# Proximity partners of a substrate-binding mutant of SGTA in SGTA-knockout human HepG2 cells, compared with free BioID2

SGTA is a cytosolic co-chaperone that captures tail-anchored membrane proteins through its C-terminal substrate-binding domain. It also uses an N-terminal domain to bind the BAG6 complex and a central TPR domain to bind Hsp70 and Hsp90. In this experiment, SGTA carrying a point mutation (L295D) in the substrate-binding domain was fused to the biotin ligase BioID2 and expressed in SGTA-knockout HepG2 cells. Proteins it biotinylated were purified on streptavidin and compared with those labelled by Myc-tagged BioID2 alone.

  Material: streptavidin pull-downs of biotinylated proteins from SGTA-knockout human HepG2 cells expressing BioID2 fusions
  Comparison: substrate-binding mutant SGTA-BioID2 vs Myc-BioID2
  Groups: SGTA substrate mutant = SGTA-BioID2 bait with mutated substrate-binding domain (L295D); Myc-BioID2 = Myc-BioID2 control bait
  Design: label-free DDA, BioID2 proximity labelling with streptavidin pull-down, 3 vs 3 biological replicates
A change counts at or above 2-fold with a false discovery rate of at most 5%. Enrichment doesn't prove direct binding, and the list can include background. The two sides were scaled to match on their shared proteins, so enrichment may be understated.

Of 1054 proteins compared, 10 were enriched.

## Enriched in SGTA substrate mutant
{"gene": "SGTA", "protein": "Small glutamine-rich tetratricopeptide repeat-containing protein alpha", "fold": "1600x", "consistent_replicates": "3/3", "q": 0.003}
{"gene": "HSPA4L", "protein": "Heat shock 70 kDa protein 4L", "fold": "4.6x", "consistent_replicates": "3/3", "q": 0.02}
{"gene": "HSPA4", "protein": "Heat shock 70 kDa protein 4", "fold": "2.8x", "consistent_replicates": "3/3", "q": 0.02}
{"gene": "TCAF1", "protein": "TRPM8 channel-associated factor 1", "fold": "2.5x", "consistent_replicates": "3/3", "q": 0.04}
{"gene": "WIPF2", "protein": "WAS/WASL-interacting protein family member 2", "fold": "2.3x", "consistent_replicates": "3/3", "q": 0.04}
{"gene": "SUGT1", "protein": "Protein SGT1 homolog", "fold": "2.2x", "consistent_replicates": "3/3", "q": 0.02}
{"gene": "HPD", "protein": "4-hydroxyphenylpyruvate dioxygenase", "fold": "2.2x", "consistent_replicates": "3/3", "q": 0.04}
{"gene": "MAVS", "protein": "Mitochondrial antiviral-signaling protein", "fold": "2.2x", "consistent_replicates": "3/3", "q": 0.03}
{"gene": "GGA2", "protein": "ADP-ribosylation factor-binding protein GGA2", "fold": "2.1x", "consistent_replicates": "3/3", "q": 0.04}
{"gene": "HSPA8", "protein": "Heat shock cognate 71 kDa protein", "fold": "2x", "consistent_replicates": "3/3", "q": 0.02}

The most enriched proteins after SGTA itself are the Hsp70-family chaperones HSPA4L and HSPA4, with HSPA8 and the co-chaperone SUGT1 also rising; these bind through the TPR domain that this mutant keeps intact. MAVS is still modestly enriched. Proximity labelling reports neighbours within a few nanometres, not necessarily direct binding partners.